== CAR 6:1 ==

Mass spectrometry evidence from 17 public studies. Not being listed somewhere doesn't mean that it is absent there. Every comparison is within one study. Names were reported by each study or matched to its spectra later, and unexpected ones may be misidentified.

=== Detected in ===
blood serum (Homo sapiens)  5 studies
urine (Homo sapiens)  2 studies
blood plasma (Homo sapiens)  2 studies
blood serum (Rattus norvegicus)  2 studies
blood plasma (Rattus norvegicus)  2 studies
induced pluripotent stem cells (Homo sapiens)  1 study
pluripotent stem cells (Homo sapiens)  1 study
definitive endoderm (Homo sapiens)  1 study
anterior foregut endoderm (Homo sapiens)  1 study
lung progenitor cells (Homo sapiens)  1 study
blood serum (Mus musculus)  1 study
liver (Mus musculus)  1 study
lung (Mus musculus)  1 study
skeletal muscle (tibialis anterior) (Mus musculus)  1 study
skeletal muscle (upper arm) (Mus musculus)  1 study
peripheral blood mononuclear cells (Mus musculus)  1 study
spleen macrophages (Mus musculus)  1 study
liver macrophages (Mus musculus)  1 study
blood serum (Oncorhynchus mykiss)  1 study

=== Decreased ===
gallstone disease with Liver-Gallbladder Damp-Heat syndrome vs healthy, in serum of adult humans with gallstone disease vs serum of adult humans: 1.5× (n=28)